# Uncharacterized protein (Mycbp) in Cavia porcellus

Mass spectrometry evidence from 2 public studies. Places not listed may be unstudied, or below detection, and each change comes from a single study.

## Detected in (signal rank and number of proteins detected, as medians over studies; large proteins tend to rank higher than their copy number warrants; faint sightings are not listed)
- choroid; rank 1400 of 6700 (1 study)
- sclera; rank 2500 of 6100 (1 study)
- retina; rank 2600 of 6600 (1 study)

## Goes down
- aortic constriction plus isoproterenol heart failure vs sham control — left ventricle free wall of guinea pig hearts — 1.3× (n=4)